# 5573872, RNA helicase in Aedes aegypti

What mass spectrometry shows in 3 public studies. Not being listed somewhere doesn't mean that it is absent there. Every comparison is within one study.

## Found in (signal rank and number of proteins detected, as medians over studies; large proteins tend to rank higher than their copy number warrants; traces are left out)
• Aag-2 cells [#480 of 1400 (1 study)]
• Aag-2 cells (Aedes aegypti with Chikungunya virus) [#560 of 1300 (1 study)]
• testis (Aedes aegypti with Wolbachia pipientis) [#910 of 2400 (1 study)]
• midgut [#1700 of 2900 (1 study)]

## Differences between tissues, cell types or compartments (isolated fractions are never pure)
• early embryo vs testis — Aedes aegypti — quantified only in testis (n=3)